## Drosophila melanogaster Peptide methionine sulfoxide reductase (MsrA)

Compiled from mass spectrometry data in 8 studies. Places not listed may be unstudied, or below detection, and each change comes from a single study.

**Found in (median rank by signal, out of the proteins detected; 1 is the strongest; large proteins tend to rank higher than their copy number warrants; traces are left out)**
  prepupa — #870 of 6900 (1 study)
  head — #1800 of 5800 (2 studies, 1400 to 2300)
  whole body — #1800 of 4300 (2 studies, 980 to 2700)
  larva — #2200 of 5100 (2 studies, 2000 to 2400)
  testis — #3500 of 5700 (1 study)

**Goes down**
  P. entomophila infection (16 h) vs uninfected, in dissected guts of adult female Drosophila melanogaster: quantified only in female uninfected (n=5)
  Lsp2 knockdown vs control, in Drosophila melanogaster prepupae: 2.4x (n=6)

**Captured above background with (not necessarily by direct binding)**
  Ctr9L pull-down vs GFP control, in anti-FLAG pull-downs from whole adult Drosophila melanogaster flies expressing tagged tPAF subunits vs anti-FLAG pull-downs from whole adult Drosophila melanogaster flies expressing 3xFLAG-3xV5-GFP-NLS: 2.6x (n=5)